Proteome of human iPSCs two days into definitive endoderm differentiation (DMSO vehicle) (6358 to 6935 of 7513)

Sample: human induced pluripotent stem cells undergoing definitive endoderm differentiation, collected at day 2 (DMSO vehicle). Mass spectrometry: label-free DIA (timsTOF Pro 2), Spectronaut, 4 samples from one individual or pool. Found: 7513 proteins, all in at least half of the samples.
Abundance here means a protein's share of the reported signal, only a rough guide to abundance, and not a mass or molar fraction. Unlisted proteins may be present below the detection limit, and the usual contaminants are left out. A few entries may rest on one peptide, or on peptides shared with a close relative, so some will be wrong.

| Rank | Gene name | Share (ppm) | Found in |
| --- | --- | --- | --- |
| 6358 | EEPD1 | 12 | 3/4 |
| 6359 | TCEAL1 | 12 | 4/4 |
| 6360 | FBXO5 | 12 | 4/4 |
| 6361 | SLC35B1 | 12 | 4/4 |
| 6362 | TCEAL4 | 12 | 4/4 |
| 6363 | ATG16L1 | 12 | 4/4 |
| 6364 | PI4KB | 12 | 4/4 |
| 6365 | TM2D2 | 12 | 4/4 |
| 6366 | TMEFF1 | 12 | 4/4 |
| 6367 | SEC62 | 12 | 4/4 |
| 6368 | FOXC1 | 12 | 4/4 |
| 6369 | AFG1L | 12 | 4/4 |
| 6370 | TMEM222 | 12 | 4/4 |
| 6371 | ITPR3 | 12 | 4/4 |
| 6372 | EGLN1 | 12 | 4/4 |
| 6373 | SRXN1 | 12 | 4/4 |
| 6374 | IRS1 | 12 | 4/4 |
| 6375 | CAMKV | 12 | 4/4 |
| 6376 | PEX12 | 11 | 4/4 |
| 6377 | CCNYL1 | 11 | 4/4 |
| 6378 | KIFAP3 | 11 | 4/4 |
| 6379 | CCDC88A | 11 | 4/4 |
| 6380 | VASN | 11 | 4/4 |
| 6381 | NSMCE1 | 11 | 4/4 |
| 6382 | ZYG11B | 11 | 4/4 |
| 6383 | SPECC1 | 11 | 4/4 |
| 6384 | MAP3K1 | 11 | 4/4 |
| 6385 | CAMK1 | 11 | 4/4 |
| 6386 | FAM107B | 11 | 4/4 |
| 6387 | BAG1 | 11 | 4/4 |
| 6388 | MYO1D | 11 | 4/4 |
| 6389 | PCSK1 | 11 | 4/4 |
| 6390 | TGOLN2 | 11 | 4/4 |
| 6391 | SLC39A1 | 11 | 2/4 |
| 6392 | MAP2 | 11 | 4/4 |
| 6393 | RPL37 | 11 | 4/4 |
| 6394 | CHUK | 11 | 4/4 |
| 6395 | MAN1C1 | 11 | 4/4 |
| 6396 | AP5B1 | 11 | 4/4 |
| 6397 | GRB7 | 11 | 4/4 |
| 6398 | SDC4 | 11 | 4/4 |
| 6399 | WDR62 | 11 | 4/4 |
| 6400 | USP3 | 11 | 4/4 |
| 6401 | LARP1B | 11 | 4/4 |
| 6402 | ZNF768 | 11 | 4/4 |
| 6403 | ANKRD52 | 11 | 4/4 |
| 6404 | PCIF1 | 11 | 4/4 |
| 6405 | ACSF3 | 11 | 4/4 |
| 6406 | GLTP | 11 | 4/4 |
| 6407 | ATP11B | 11 | 4/4 |
| 6408 | NUB1 | 11 | 4/4 |
| 6409 | ZNF451 | 11 | 4/4 |
| 6410 | AFAP1L2 | 11 | 4/4 |
| 6411 | CENPI | 11 | 4/4 |
| 6412 | TRMT13 | 11 | 4/4 |
| 6413 | CAPN5 | 11 | 4/4 |
| 6414 | VASH2 | 11 | 4/4 |
| 6415 | SLC26A2 | 11 | 4/4 |
| 6416 | TSHZ3 | 11 | 4/4 |
| 6417 | DYNC2H1 | 11 | 4/4 |
| 6418 | TSC22D2 | 11 | 4/4 |
| 6419 | SAAL1 | 11 | 4/4 |
| 6420 | ZNF496 | 11 | 4/4 |
| 6421 | NEK7 | 11 | 4/4 |
| 6422 | NEFL | 11 | 4/4 |
| 6423 | PICK1 | 11 | 4/4 |
| 6424 | ZXDC | 11 | 4/4 |
| 6425 | KYAT1 | 11 | 4/4 |
| 6426 | CLCN3 | 11 | 3/4 |
| 6427 | ZNRF2 | 11 | 2/4 |
| 6428 | EML3 | 11 | 4/4 |
| 6429 | RHOF | 11 | 4/4 |
| 6430 | ARHGAP44 | 11 | 4/4 |
| 6431 | TRPC4AP | 11 | 4/4 |
| 6432 | DGKZ | 11 | 4/4 |
| 6433 | CCND2 | 11 | 4/4 |
| 6434 | ITGA3 | 11 | 4/4 |
| 6435 | SCO2 | 11 | 4/4 |
| 6436 | TAF4 | 11 | 4/4 |
| 6437 | IP6K1 | 11 | 4/4 |
| 6438 | PEX13 | 11 | 4/4 |
| 6439 | ELF1 | 11 | 4/4 |
| 6440 | RGS12 | 11 | 4/4 |
| 6441 | FGFR1OP2 | 11 | 4/4 |
| 6442 | TNRC6A | 11 | 4/4 |
| 6443 | FANCL | 11 | 4/4 |
| 6444 | JMJD1C | 11 | 4/4 |
| 6445 | CFAP36 | 11 | 4/4 |
| 6446 | VAMP2 | 11 | 4/4 |
| 6447 | CHDH | 11 | 4/4 |
| 6448 | ANAPC11 | 11 | 4/4 |
| 6449 | ERVK-5 | 11 | 4/4 |
| 6450 | DHRS2 | 11 | 2/4 |
| 6451 | MT-ND5 | 11 | 4/4 |
| 6452 | TCEAL2 | 11 | 3/4 |
| 6453 | LRIG2 | 11 | 4/4 |
| 6454 | ABCB6 | 11 | 4/4 |
| 6455 | CERS1 | 11 | 4/4 |
| 6456 | TMEM138 | 11 | 4/4 |
| 6457 | FAM114A2 | 11 | 4/4 |
| 6458 | FOXH1 | 11 | 4/4 |
| 6459 | CDR2 | 11 | 3/4 |
| 6460 | MAF1 | 11 | 4/4 |
| 6461 | ARSA | 11 | 4/4 |
| 6462 | NTS | 11 | 4/4 |
| 6463 | ZDHHC12 | 11 | 4/4 |
| 6464 | KIAA1671 | 11 | 4/4 |
| 6465 | LRIG1 | 11 | 3/4 |
| 6466 | EFNB2 | 11 | 3/4 |
| 6467 | PSMB8 | 11 | 4/4 |
| 6468 | NOTCH2 | 11 | 4/4 |
| 6469 | KDM3A | 11 | 4/4 |
| 6470 | TADA2B | 11 | 4/4 |
| 6471 | GPATCH11 | 11 | 4/4 |
| 6472 | HOOK2 | 11 | 4/4 |
| 6473 | GCNT1 | 11 | 4/4 |
| 6474 | PALM | 11 | 4/4 |
| 6475 | POMK | 11 | 4/4 |
| 6476 | PREB | 11 | 4/4 |
| 6477 | TRIM5 | 11 | 4/4 |
| 6478 | PRDM10 | 11 | 4/4 |
| 6479 | RPP14 | 11 | 4/4 |
| 6480 | SEL1L3 | 11 | 2/4 |
| 6481 | RB1CC1 | 11 | 4/4 |
| 6482 | ZBED4 | 11 | 4/4 |
| 6483 | COQ6 | 11 | 4/4 |
| 6484 | OLFML3 | 11 | 3/4 |
| 6485 | LMO4 | 11 | 4/4 |
| 6486 | SULF2 | 11 | 4/4 |
| 6487 | ZNF3 | 11 | 4/4 |
| 6488 | NXT2 | 11 | 4/4 |
| 6489 | PWWP2A | 11 | 4/4 |
| 6490 | RASSF4 | 11 | 4/4 |
| 6491 | ALAS1 | 11 | 4/4 |
| 6492 | TUBGCP6 | 11 | 4/4 |
| 6493 | FANCM | 11 | 4/4 |
| 6494 | LETMD1 | 11 | 4/4 |
| 6495 | KLHL42 | 11 | 3/4 |
| 6496 | MON1A | 11 | 4/4 |
| 6497 | PCDH1 | 11 | 4/4 |
| 6498 | POLG | 11 | 4/4 |
| 6499 | ATG2A | 11 | 4/4 |
| 6500 | BICD1 | 11 | 3/4 |
| 6501 | PTPN13 | 11 | 4/4 |
| 6502 | RAB31 | 11 | 4/4 |
| 6503 | FANCB | 11 | 4/4 |
| 6504 | FAM20B | 11 | 4/4 |
| 6505 | MEGF8 | 11 | 3/4 |
| 6506 | SATB2 | 11 | 4/4 |
| 6507 | ENGASE | 11 | 3/4 |
| 6508 | KLF13 | 11 | 4/4 |
| 6509 | ABCD4 | 11 | 4/4 |
| 6510 | AKIRIN2 | 11 | 4/4 |
| 6511 | YAE1 | 11 | 4/4 |
| 6512 | NAXD | 11 | 4/4 |
| 6513 | SHCBP1 | 11 | 4/4 |
| 6514 | BCL2L2 | 11 | 4/4 |
| 6515 | RC3H1 | 11 | 4/4 |
| 6516 | PLIN2 | 11 | 4/4 |
| 6517 | MIER3 | 11 | 4/4 |
| 6518 | MBD2 | 11 | 4/4 |
| 6519 | NOTCH1 | 11 | 4/4 |
| 6520 | PLEKHA7 | 11 | 3/4 |
| 6521 | TRAF7 | 11 | 4/4 |
| 6522 | WDR54 | 11 | 4/4 |
| 6523 | SOCS2 | 11 | 4/4 |
| 6524 | COMMD10 | 11 | 4/4 |
| 6525 | PTS | 11 | 4/4 |
| 6526 | ACVR1B | 11 | 4/4 |
| 6527 | NAV2 | 11 | 4/4 |
| 6528 | USP32 | 11 | 4/4 |
| 6529 | ARMC5 | 11 | 4/4 |
| 6530 | TRIM3 | 11 | 4/4 |
| 6531 | PHYH | 11 | 4/4 |
| 6532 | HERC5 | 11 | 4/4 |
| 6533 | SENP1 | 11 | 4/4 |
| 6534 | ABR | 11 | 4/4 |
| 6535 | MED18 | 11 | 4/4 |
| 6536 | RAB38 | 11 | 4/4 |
| 6537 | HPCAL1/NCALD/HPCA | 11 | 4/4 |
| 6538 | RALBP1 | 11 | 4/4 |
| 6539 | ARL6 | 11 | 4/4 |
| 6540 | C1D | 11 | 4/4 |
| 6541 | MIDEAS | 11 | 4/4 |
| 6542 | ZNF101 | 11 | 4/4 |
| 6543 | DOCK6 | 11 | 4/4 |
| 6544 | LIG4 | 11 | 4/4 |
| 6545 | CHKB | 11 | 4/4 |
| 6546 | TARBP1 | 11 | 4/4 |
| 6547 | D2HGDH | 11 | 4/4 |
| 6548 | ALG10/ALG10B | 11 | 4/4 |
| 6549 | RALGAPA1 | 11 | 4/4 |
| 6550 | SDHD | 11 | 4/4 |
| 6551 | RABL2A/RABL2B | 11 | 4/4 |
| 6552 | SESN2 | 11 | 4/4 |
| 6553 | ETV6 | 11 | 4/4 |
| 6554 | CARD11 | 11 | 4/4 |
| 6555 | SP1 | 10 | 4/4 |
| 6556 | CRELD2 | 10 | 4/4 |
| 6557 | RBM41 | 10 | 4/4 |
| 6558 | ARG1 | 10 | 3/4 |
| 6559 | PLAAT3 | 10 | 3/4 |
| 6560 | SNX7 | 10 | 4/4 |
| 6561 | TAF2 | 10 | 4/4 |
| 6562 | KPTN | 10 | 4/4 |
| 6563 | FAM241B | 10 | 3/4 |
| 6564 | ANKRD50 | 10 | 4/4 |
| 6565 | RLIG1 | 10 | 4/4 |
| 6566 | RSRC1 | 10 | 3/4 |
| 6567 | ARL4C | 10 | 3/4 |
| 6568 | TRMU | 10 | 4/4 |
| 6569 | HTRA1 | 10 | 4/4 |
| 6570 | GEN1 | 10 | 4/4 |
| 6571 | IP6K2 | 10 | 4/4 |
| 6572 | TMEM192 | 10 | 4/4 |
| 6573 | ATRN | 10 | 4/4 |
| 6574 | DCUN1D3 | 10 | 4/4 |
| 6575 | RTN4IP1 | 10 | 4/4 |
| 6576 | ACADS | 10 | 4/4 |
| 6577 | ZBTB21 | 10 | 4/4 |
| 6578 | ULK1 | 10 | 4/4 |
| 6579 | MRFAP1 | 10 | 4/4 |
| 6580 | THAP3 | 10 | 2/4 |
| 6581 | LNX2 | 10 | 3/4 |
| 6582 | ELMO1 | 10 | 4/4 |
| 6583 | FER | 10 | 4/4 |
| 6584 | SLC35E2B | 10 | 4/4 |
| 6585 | ARHGAP4 | 10 | 4/4 |
| 6586 | USE1 | 10 | 4/4 |
| 6587 | ARL5B | 10 | 4/4 |
| 6588 | ABRACL | 10 | 4/4 |
| 6589 | NEIL2 | 10 | 4/4 |
| 6590 | PCNT | 10 | 4/4 |
| 6591 | ATP1A3 | 10 | 4/4 |
| 6592 | TWSG1 | 10 | 4/4 |
| 6593 | SH3GL2 | 10 | 4/4 |
| 6594 | BMP2 | 10 | 4/4 |
| 6595 | SGO2 | 10 | 4/4 |
| 6596 | TERF1 | 10 | 4/4 |
| 6597 | SRD5A3 | 10 | 4/4 |
| 6598 | NKIRAS1 | 10 | 3/4 |
| 6599 | SLC18B1 | 10 | 3/4 |
| 6600 | RABGAP1L | 10 | 4/4 |
| 6601 | GTF2H1 | 10 | 4/4 |
| 6602 | MICAL3 | 10 | 4/4 |
| 6603 | FAM111B | 10 | 4/4 |
| 6604 | ENOSF1 | 10 | 4/4 |
| 6605 | ZNF639 | 10 | 4/4 |
| 6606 | PIK3R1 | 10 | 4/4 |
| 6607 | LAMP2 | 10 | 4/4 |
| 6608 | ACSL1 | 10 | 4/4 |
| 6609 | ATAD2 | 10 | 4/4 |
| 6610 | CLCC1 | 10 | 4/4 |
| 6611 | PRXL2C | 10 | 4/4 |
| 6612 | SLC39A7 | 10 | 4/4 |
| 6613 | DIPK1B | 10 | 4/4 |
| 6614 | CHTF8 | 10 | 4/4 |
| 6615 | HES1 | 10 | 3/4 |
| 6616 | VPS26C | 10 | 4/4 |
| 6617 | CIBAR1 | 10 | 4/4 |
| 6618 | AGAP3 | 10 | 4/4 |
| 6619 | C2orf49 | 10 | 4/4 |
| 6620 | REST | 10 | 4/4 |
| 6621 | SUMF1 | 10 | 4/4 |
| 6622 | SYT6 | 10 | 4/4 |
| 6623 | TRIP11 | 10 | 4/4 |
| 6624 | BAG4 | 10 | 4/4 |
| 6625 | KIRREL1 | 10 | 4/4 |
| 6626 | NHERF2 | 10 | 4/4 |
| 6627 | COX11 | 10 | 4/4 |
| 6628 | RNF121 | 10 | 4/4 |
| 6629 | WARS2 | 10 | 4/4 |
| 6630 | KDELR1 | 10 | 4/4 |
| 6631 | RAB12 | 10 | 4/4 |
| 6632 | PEX5 | 10 | 4/4 |
| 6633 | FAM8A1 | 10 | 4/4 |
| 6634 | B3GLCT | 10 | 4/4 |
| 6635 | FAM171A1 | 10 | 4/4 |
| 6636 | BLOC1S4 | 10 | 4/4 |
| 6637 | WASL | 10 | 4/4 |
| 6638 | VPS37B | 10 | 4/4 |
| 6639 | TULP3 | 9.9 | 3/4 |
| 6640 | GABRB3 | 9.9 | 4/4 |
| 6641 | GEMIN7 | 9.9 | 4/4 |
| 6642 | SREBF2 | 9.9 | 4/4 |
| 6643 | SLC15A4 | 9.9 | 3/4 |
| 6644 | ZNF423 | 9.9 | 4/4 |
| 6645 | ZBED5 | 9.9 | 3/4 |
| 6646 | IDH3G | 9.9 | 4/4 |
| 6647 | SUCO | 9.9 | 4/4 |
| 6648 | MTMR3 | 9.9 | 4/4 |
| 6649 | CA8 | 9.9 | 4/4 |
| 6650 | MSL2 | 9.9 | 4/4 |
| 6651 | OSBPL1A | 9.9 | 4/4 |
| 6652 | PYGO2 | 9.9 | 4/4 |
| 6653 | CNOT8 | 9.9 | 4/4 |
| 6654 | NAPB | 9.9 | 4/4 |
| 6655 | TSPYL4 | 9.9 | 4/4 |
| 6656 | PCDH18 | 9.9 | 2/4 |
| 6657 | GOLGA4 | 9.9 | 4/4 |
| 6658 | CEBPG | 9.9 | 3/4 |
| 6659 | PAN2 | 9.8 | 4/4 |
| 6660 | HSD17B11 | 9.8 | 4/4 |
| 6661 | C9orf72 | 9.8 | 4/4 |
| 6662 | QSOX1 | 9.8 | 4/4 |
| 6663 | SNAPIN | 9.8 | 4/4 |
| 6664 | PDZD8 | 9.8 | 4/4 |
| 6665 | DYSF | 9.8 | 4/4 |
| 6666 | TIMP1 | 9.8 | 4/4 |
| 6667 | BRD9 | 9.8 | 4/4 |
| 6668 | INA | 9.8 | 4/4 |
| 6669 | ARHGEF9 | 9.8 | 4/4 |
| 6670 | ARFGEF3 | 9.8 | 4/4 |
| 6671 | RANBP6 | 9.8 | 4/4 |
| 6672 | EHD2 | 9.8 | 4/4 |
| 6673 | MAST3 | 9.8 | 4/4 |
| 6674 | ORMDL3 | 9.8 | 4/4 |
| 6675 | CCDC90B | 9.7 | 4/4 |
| 6676 | TNFRSF8 | 9.7 | 4/4 |
| 6677 | CDK2AP1 | 9.7 | 3/4 |
| 6678 | WAC | 9.7 | 4/4 |
| 6679 | HDAC4 | 9.7 | 4/4 |
| 6680 | DTD2 | 9.7 | 3/4 |
| 6681 | DNAJC25 | 9.7 | 4/4 |
| 6682 | ELP6 | 9.7 | 4/4 |
| 6683 | WDR13 | 9.7 | 4/4 |
| 6684 | PRKAB2 | 9.7 | 3/4 |
| 6685 | TGIF2 | 9.7 | 4/4 |
| 6686 | THEM6 | 9.7 | 4/4 |
| 6687 | OBI1 | 9.7 | 4/4 |
| 6688 | GNG12 | 9.7 | 3/4 |
| 6689 | GATC | 9.7 | 4/4 |
| 6690 | RNF123 | 9.7 | 3/4 |
| 6691 | RAB20 | 9.7 | 4/4 |
| 6692 | FBXO21 | 9.7 | 4/4 |
| 6693 | RRAGC | 9.7 | 4/4 |
| 6694 | ZNF703 | 9.7 | 4/4 |
| 6695 | ZNF691 | 9.6 | 4/4 |
| 6696 | FAM221A | 9.6 | 4/4 |
| 6697 | CFAP97 | 9.6 | 4/4 |
| 6698 | WASHC2C | 9.6 | 4/4 |
| 6699 | USP54 | 9.6 | 4/4 |
| 6700 | MTPN | 9.6 | 4/4 |
| 6701 | MEF2D | 9.6 | 4/4 |
| 6702 | THEM4 | 9.6 | 4/4 |
| 6703 | ZCRB1 | 9.6 | 4/4 |
| 6704 | DALRD3 | 9.6 | 4/4 |
| 6705 | ATG12 | 9.6 | 4/4 |
| 6706 | ST14 | 9.6 | 4/4 |
| 6707 | RIMOC1 | 9.6 | 4/4 |
| 6708 | CIAO2B | 9.6 | 4/4 |
| 6709 | RBM4B | 9.6 | 4/4 |
| 6710 | P4HA2 | 9.6 | 4/4 |
| 6711 | ZNF521 | 9.6 | 4/4 |
| 6712 | NDRG1 | 9.6 | 4/4 |
| 6713 | CRIP2 | 9.6 | 4/4 |
| 6714 | TRIM44 | 9.6 | 4/4 |
| 6715 | TADA1 | 9.6 | 4/4 |
| 6716 | NBAS | 9.5 | 4/4 |
| 6717 | FAM234A | 9.5 | 4/4 |
| 6718 | NDE1 | 9.5 | 4/4 |
| 6719 | SNX24 | 9.5 | 4/4 |
| 6720 | RMC1 | 9.5 | 4/4 |
| 6721 | ZBTB40 | 9.5 | 4/4 |
| 6722 | RSPRY1 | 9.5 | 4/4 |
| 6723 | FLYWCH2 | 9.5 | 4/4 |
| 6724 | HEATR5B | 9.5 | 4/4 |
| 6725 | SLC27A6 | 9.5 | 4/4 |
| 6726 | MCCC1 | 9.5 | 4/4 |
| 6727 | SRGAP2 | 9.5 | 4/4 |
| 6728 | JAZF1 | 9.5 | 4/4 |
| 6729 | ALKBH1 | 9.4 | 4/4 |
| 6730 | SLC2A6 | 9.4 | 3/4 |
| 6731 | ZBTB39 | 9.4 | 4/4 |
| 6732 | REXO4 | 9.4 | 4/4 |
| 6733 | ALKBH7 | 9.4 | 4/4 |
| 6734 | GPBP1L1 | 9.4 | 4/4 |
| 6735 | WDR35 | 9.4 | 4/4 |
| 6736 | ZNF574 | 9.4 | 4/4 |
| 6737 | ZRANB3 | 9.4 | 4/4 |
| 6738 | GGT7 | 9.4 | 4/4 |
| 6739 | MME | 9.4 | 4/4 |
| 6740 | MAML1 | 9.4 | 4/4 |
| 6741 | PRXL2B | 9.4 | 4/4 |
| 6742 | UGT8 | 9.4 | 4/4 |
| 6743 | MLKL | 9.4 | 4/4 |
| 6744 | ZER1 | 9.4 | 4/4 |
| 6745 | ZC3H13 | 9.4 | 4/4 |
| 6746 | CEP55 | 9.4 | 4/4 |
| 6747 | PTRHD1 | 9.4 | 4/4 |
| 6748 | MBIP | 9.4 | 3/4 |
| 6749 | PPP2R3A | 9.3 | 3/4 |
| 6750 | APCDD1 | 9.3 | 4/4 |
| 6751 | CD46 | 9.3 | 4/4 |
| 6752 | APTX | 9.3 | 4/4 |
| 6753 | NKD1 | 9.3 | 4/4 |
| 6754 | INPP4A | 9.3 | 4/4 |
| 6755 | CHCHD7 | 9.3 | 4/4 |
| 6756 | MAP3K20 | 9.3 | 4/4 |
| 6757 | ADAT3 | 9.3 | 4/4 |
| 6758 | ASTE1 | 9.3 | 4/4 |
| 6759 | BAK1 | 9.3 | 4/4 |
| 6760 | E2F6 | 9.3 | 4/4 |
| 6761 | WDR20 | 9.2 | 4/4 |
| 6762 | ARNT | 9.2 | 4/4 |
| 6763 | SLC29A3 | 9.2 | 4/4 |
| 6764 | PCNX3 | 9.2 | 4/4 |
| 6765 | NR1H2 | 9.2 | 3/4 |
| 6766 | NKAPD1 | 9.2 | 3/4 |
| 6767 | SP5 | 9.2 | 4/4 |
| 6768 | ZNF618 | 9.2 | 4/4 |
| 6769 | LATS1/LATS2 | 9.2 | 4/4 |
| 6770 | GXYLT1 | 9.2 | 4/4 |
| 6771 | RYBP | 9.2 | 4/4 |
| 6772 | IGFBP4 | 9.2 | 4/4 |
| 6773 | AHDC1 | 9.2 | 4/4 |
| 6774 | HDHD3 | 9.2 | 4/4 |
| 6775 | BOLA3 | 9.2 | 4/4 |
| 6776 | FMR1 | 9.2 | 4/4 |
| 6777 | APOBEC3D | 9.2 | 4/4 |
| 6778 | UBL7 | 9.2 | 3/4 |
| 6779 | MEX3C | 9.2 | 4/4 |
| 6780 | HSPA12A | 9.1 | 4/4 |
| 6781 | TOR2A | 9.1 | 4/4 |
| 6782 | CCDC13 | 9.1 | 4/4 |
| 6783 | SLC38A2 | 9.1 | 4/4 |
| 6784 | ARHGAP8 | 9.1 | 4/4 |
| 6785 | AKTIP | 9.1 | 4/4 |
| 6786 | PDPK1 | 9.1 | 4/4 |
| 6787 | USP37 | 9.1 | 4/4 |
| 6788 | ZNF589 | 9.1 | 4/4 |
| 6789 | SIN3B | 9.1 | 4/4 |
| 6790 | LRIF1 | 9.1 | 4/4 |
| 6791 | ELF2 | 9.1 | 4/4 |
| 6792 | ITPKC | 9.1 | 4/4 |
| 6793 | UIMC1 | 9.1 | 4/4 |
| 6794 | DCP1A | 9.1 | 4/4 |
| 6795 | TXN2 | 9.1 | 4/4 |
| 6796 | LEFTY2 | 9.1 | 4/4 |
| 6797 | RASAL2 | 9.1 | 4/4 |
| 6798 | PKNOX1 | 9.1 | 4/4 |
| 6799 | FBXO9 | 9.1 | 4/4 |
| 6800 | SIK3 | 9.1 | 4/4 |
| 6801 | SNCB | 9.1 | 3/4 |
| 6802 | FAM193A | 9.1 | 4/4 |
| 6803 | ADAMTSL2 | 9.1 | 3/4 |
| 6804 | PTER | 9 | 4/4 |
| 6805 | THAP12 | 9 | 4/4 |
| 6806 | CACTIN | 9 | 4/4 |
| 6807 | NOVA2 | 9 | 4/4 |
| 6808 | MGRN1 | 9 | 4/4 |
| 6809 | DGKA | 9 | 4/4 |
| 6810 | PEX26 | 9 | 4/4 |
| 6811 | INTS5 | 9 | 4/4 |
| 6812 | SCNM1 | 9 | 3/4 |
| 6813 | APOOL | 9 | 4/4 |
| 6814 | OR5H8 | 9 | 3/4 |
| 6815 | DOP1B | 8.9 | 4/4 |
| 6816 | KMT2B | 8.9 | 4/4 |
| 6817 | CEP170B | 8.9 | 4/4 |
| 6818 | CACUL1 | 8.9 | 4/4 |
| 6819 | MIDN | 8.9 | 4/4 |
| 6820 | TEPSIN | 8.9 | 4/4 |
| 6821 | SPHK2 | 8.9 | 4/4 |
| 6822 | S100PBP | 8.9 | 4/4 |
| 6823 | SEPHS2 | 8.9 | 4/4 |
| 6824 | SHPRH | 8.9 | 4/4 |
| 6825 | TIPIN | 8.9 | 4/4 |
| 6826 | IFT172 | 8.9 | 4/4 |
| 6827 | ST6GAL1 | 8.9 | 4/4 |
| 6828 | PPP1R9A | 8.9 | 4/4 |
| 6829 | RFLNB | 8.9 | 4/4 |
| 6830 | SETD1B | 8.8 | 4/4 |
| 6831 | MRPL42 | 8.8 | 4/4 |
| 6832 | SLC12A7 | 8.8 | 4/4 |
| 6833 | PAQR4 | 8.8 | 2/4 |
| 6834 | LRRC42 | 8.8 | 4/4 |
| 6835 | SLC39A6 | 8.8 | 3/4 |
| 6836 | ZNF845 | 8.8 | 4/4 |
| 6837 | HYCC1 | 8.8 | 4/4 |
| 6838 | EFEMP1 | 8.8 | 4/4 |
| 6839 | NPRL3 | 8.8 | 4/4 |
| 6840 | FAM3A | 8.8 | 4/4 |
| 6841 | VGLL4 | 8.8 | 4/4 |
| 6842 | GSTM3 | 8.8 | 4/4 |
| 6843 | ERCC5 | 8.8 | 4/4 |
| 6844 | TBCEL | 8.7 | 4/4 |
| 6845 | ZMYM1 | 8.7 | 4/4 |
| 6846 | UVRAG | 8.7 | 4/4 |
| 6847 | FLT1 | 8.7 | 4/4 |
| 6848 | TBCK | 8.7 | 4/4 |
| 6849 | CAT | 8.7 | 4/4 |
| 6850 | PLEKHA8P1/PLEKHA8 | 8.7 | 4/4 |
| 6851 | ESRRA | 8.7 | 4/4 |
| 6852 | SUN2 | 8.7 | 4/4 |
| 6853 | PHAF1 | 8.7 | 4/4 |
| 6854 | BRWD1 | 8.7 | 4/4 |
| 6855 | RETSAT | 8.7 | 4/4 |
| 6856 | GNA12 | 8.7 | 3/4 |
| 6857 | IFNGR1 | 8.7 | 4/4 |
| 6858 | MRTFA | 8.7 | 4/4 |
| 6859 | CDKN1C | 8.6 | 4/4 |
| 6860 | ENPP4 | 8.6 | 4/4 |
| 6861 | PJA2 | 8.6 | 4/4 |
| 6862 | H6PD | 8.6 | 4/4 |
| 6863 | UBE3D | 8.6 | 4/4 |
| 6864 | ASF1A | 8.6 | 4/4 |
| 6865 | B3GALT6 | 8.6 | 4/4 |
| 6866 | ATG13 | 8.6 | 4/4 |
| 6867 | BNIP2 | 8.6 | 4/4 |
| 6868 | SMG7 | 8.6 | 4/4 |
| 6869 | VAMP7 | 8.6 | 4/4 |
| 6870 | ANTXR1 | 8.6 | 4/4 |
| 6871 | KIAA0930 | 8.6 | 4/4 |
| 6872 | PGAP6 | 8.6 | 4/4 |
| 6873 | THBS2 | 8.5 | 4/4 |
| 6874 | TMEM131 | 8.5 | 4/4 |
| 6875 | CRBN | 8.5 | 4/4 |
| 6876 | RALGAPB | 8.5 | 4/4 |
| 6877 | MIB1 | 8.5 | 4/4 |
| 6878 | KLHL22 | 8.5 | 4/4 |
| 6879 | LIPT1 | 8.5 | 3/4 |
| 6880 | HYAL2 | 8.5 | 3/4 |
| 6881 | PHLDA1 | 8.5 | 4/4 |
| 6882 | ZNF195 | 8.4 | 4/4 |
| 6883 | BPGM | 8.4 | 4/4 |
| 6884 | THSD4 | 8.4 | 4/4 |
| 6885 | TRAPPC10 | 8.4 | 4/4 |
| 6886 | CRELD1 | 8.4 | 3/4 |
| 6887 | HROB | 8.4 | 4/4 |
| 6888 | GMIP | 8.4 | 4/4 |
| 6889 | PDSS1 | 8.4 | 4/4 |
| 6890 | STARD3 | 8.4 | 4/4 |
| 6891 | SERINC1 | 8.4 | 4/4 |
| 6892 | ATAD5 | 8.4 | 4/4 |
| 6893 | HINT3 | 8.4 | 4/4 |
| 6894 | FAM83B | 8.4 | 4/4 |
| 6895 | KBTBD11 | 8.3 | 4/4 |
| 6896 | COPRS | 8.3 | 4/4 |
| 6897 | ACBD5 | 8.3 | 4/4 |
| 6898 | JAK1 | 8.3 | 4/4 |
| 6899 | RASSF7 | 8.3 | 4/4 |
| 6900 | TNS2 | 8.3 | 4/4 |
| 6901 | SMAD5 | 8.3 | 4/4 |
| 6902 | KIAA1217 | 8.3 | 4/4 |
| 6903 | GARRE1 | 8.3 | 4/4 |
| 6904 | EXT1 | 8.2 | 4/4 |
| 6905 | PLXDC2 | 8.2 | 4/4 |
| 6906 | ZFYVE9 | 8.2 | 4/4 |
| 6907 | C1orf174 | 8.2 | 4/4 |
| 6908 | APEX2 | 8.2 | 4/4 |
| 6909 | N4BP3 | 8.2 | 4/4 |
| 6910 | MAPKAP1 | 8.2 | 4/4 |
| 6911 | RNF187 | 8.2 | 2/4 |
| 6912 | LIMD1 | 8.2 | 4/4 |
| 6913 | LIAS | 8.2 | 4/4 |
| 6914 | COX18 | 8.2 | 4/4 |
| 6915 | PLXNA2 | 8.2 | 4/4 |
| 6916 | TRERF1 | 8.2 | 4/4 |
| 6917 | SDC2 | 8.1 | 4/4 |
| 6918 | TECPR2 | 8.1 | 4/4 |
| 6919 | TBC1D16 | 8.1 | 4/4 |
| 6920 | DCP1B | 8.1 | 4/4 |
| 6921 | SLC7A11 | 8.1 | 4/4 |
| 6922 | ARHGEF10L | 8.1 | 4/4 |
| 6923 | BARD1 | 8.1 | 4/4 |
| 6924 | TRAF4 | 8.1 | 4/4 |
| 6925 | CAMSAP2 | 8.1 | 4/4 |
| 6926 | BMI1 | 8.1 | 3/4 |
| 6927 | ZNF770 | 8.1 | 4/4 |
| 6928 | DUS1L | 8.1 | 4/4 |
| 6929 | ATP11C | 8.1 | 4/4 |
| 6930 | GPSM1 | 8.1 | 3/4 |
| 6931 | NANP | 8.1 | 4/4 |
| 6932 | GJC1 | 8.1 | 4/4 |
| 6933 | FAAP100 | 8.1 | 4/4 |
| 6934 | CLCN6 | 8.1 | 4/4 |
| 6935 | TBC1D2B | 8.1 | 4/4 |